== UV-crosslinked versus uncrosslinked RNA–protein complexes from Mycobacterium bovis ==

Mycobacterium bovis cells were grown with 4-thiouridine, a photoreactive uridine analogue that is built into newly made RNA. Irradiation at 365 nm covalently links this RNA to proteins in direct contact with it. RNA–protein complexes lighter than the 30S ribosomal subunit were isolated by sucrose gradient and anion-exchange chromatography. The same preparation without UV irradiation collects proteins that co-purify without being covalently attached, so proteins enriched after crosslinking are candidate direct RNA binders.

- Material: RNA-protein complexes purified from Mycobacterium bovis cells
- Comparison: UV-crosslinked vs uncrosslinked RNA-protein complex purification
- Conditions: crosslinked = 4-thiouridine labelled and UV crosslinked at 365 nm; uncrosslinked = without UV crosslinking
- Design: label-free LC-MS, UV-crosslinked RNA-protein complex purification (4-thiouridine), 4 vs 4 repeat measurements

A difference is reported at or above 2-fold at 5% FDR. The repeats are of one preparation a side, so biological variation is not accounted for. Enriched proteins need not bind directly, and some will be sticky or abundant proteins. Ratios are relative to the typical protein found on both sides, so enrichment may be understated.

Of 180 proteins compared, 2 were enriched.

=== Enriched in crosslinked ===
Id	Protein name	Fold	q
BCG_0026c	R3H domain-containing protein	14×	0.05

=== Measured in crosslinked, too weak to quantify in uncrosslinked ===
Id	Name	Replicates detected
BCG_2929c	hypothetical protein	4/4

One of the two proteins favoured by crosslinking carries an R3H domain, a fold known to bind single-stranded nucleic acids, which fits a direct contact with RNA (13.9-fold higher). The other hit is an uncharacterised hypothetical protein detected only after crosslinking. Most co-purifying proteins showed no detectable difference with or without UV, so they may reach the complexes by non-covalent association. The replicates are technical repeats, not independent biological samples, so the findings are tentative.